ZMO1174 – Surface antigen (D15) in Zymomonas mobilis

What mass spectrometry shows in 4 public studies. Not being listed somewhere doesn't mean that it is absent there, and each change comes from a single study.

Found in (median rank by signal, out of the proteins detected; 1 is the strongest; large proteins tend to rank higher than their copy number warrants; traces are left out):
- cultured cells — no. 850 of 1500 (3 studies, 800 to 980)

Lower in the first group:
- lignocellulose-derived inhibitors vs none, mid-glucose phase, in xylose-utilizing Zymomonas mobilis 2032 cells fermenting synthetic hydrolysate: 1.7-fold (n=3)
- lignocellulose-derived inhibitors vs none, late-glucose phase, in xylose-utilizing Zymomonas mobilis 2032 cells fermenting synthetic hydrolysate: 1.5-fold (n=3)
- lignocellulose-derived inhibitors vs none, late-xylose phase, in xylose-utilizing Zymomonas mobilis 2032 cells fermenting synthetic hydrolysate: 1.9-fold (n=3)
- 25% hydrolysate vs minimal medium, in Zymomonas mobilis ZM4 cultures grown anaerobically: 1.7-fold (n=3)
- 50% hydrolysate vs minimal medium, in Zymomonas mobilis ZM4 cultures grown anaerobically: 1.9-fold (n=3)
- 100% hydrolysate vs minimal medium, in Zymomonas mobilis ZM4 cultures grown anaerobically: 4.8-fold (n=3)
- 0.15 M isobutanol vs untreated minimal medium, in Zymomonas mobilis ZM4 cultures grown anaerobically: 3.2-fold (n=4)